== Small-molecule content of Chlamydomonas reinhardtii cells across four extraction methods ==

The green alga Chlamydomonas reinhardtii was grown under continuous light in TAP (tris-acetate-phosphate) medium. The cells were broken either with steel balls or with glass beads, then extracted with either chloroform or isopropanol. The extracts were derivatized and profiled by gas chromatography–time-of-flight mass spectrometry. The values combine all four disruption and solvent combinations, which were being compared for extraction efficiency.

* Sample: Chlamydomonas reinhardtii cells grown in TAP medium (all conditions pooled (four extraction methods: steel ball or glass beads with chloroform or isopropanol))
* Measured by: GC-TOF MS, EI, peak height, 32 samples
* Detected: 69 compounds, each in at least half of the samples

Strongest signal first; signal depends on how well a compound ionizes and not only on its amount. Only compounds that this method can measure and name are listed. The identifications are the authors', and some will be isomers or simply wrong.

* Phosphoric acid
* Palmitic acid
* Glycerol 3-phosphate
* Stearic acid
* Phytol
* Putrescine
* Lactic acid
* Alanine
* Ethanolamine
* Pyroglutamic acid
* Linolenic acid
* Succinic acid
* Glycerol
* Glutamic acid
* Lauric acid
* Palmitoleic acid
* Serine
* Glycerol 2-phosphate
* Benzoic acid
* Glycine
* Linoleic acid
* Leucine
* Galactinol or Isogalactinol
* Oleic acid
* Valine
* Pelargonic acid
* Capric acid
* Inositol 4-phosphate
* Myristic acid
* Proline
* Glucose 1-phosphate
* Pentadecanoic acid
* 3-Hydroxypyridine
* Heptadecanoic acid
* Isoleucine
* Maltotriose
* Tyrosine
* MG 16:0
* Glycolic acid
* Threonine
* Arabitol
* Guanosine
* Aspartic acid
* Adenine
* Adenosine
* Phenylalanine
* myo-Inositol
* Asparagine
* Lysine
* Tocopherol
* Phosphoethanolamine
* FA 20:1
* 3-Aminoisobutyric acid
* Glucose
* Threonic acid
* 2-Oxoglutaric acid
* Lignoceric acid
* Cerotic acid
* Octadecanol
* Nicotinic acid
* Xylose
* AMP
* Fructose
* 5'-Methylthioadenosine
* 2-Isopropylmalic acid
* Uridine
* Ribose
* Guanine
* Glucuronic acid

Free fatty acids typical of algal membrane lipids rank high, led by palmitic and stearic acid, together with glycerol 3-phosphate and phytol, the side chain of chlorophyll. Phosphoric acid may partly reflect the phosphate-rich TAP medium. Peak heights in electron-ionization GC-MS depend on how each compound derivatizes and fragments, so ranks between chemically different compounds are only a rough guide to amounts.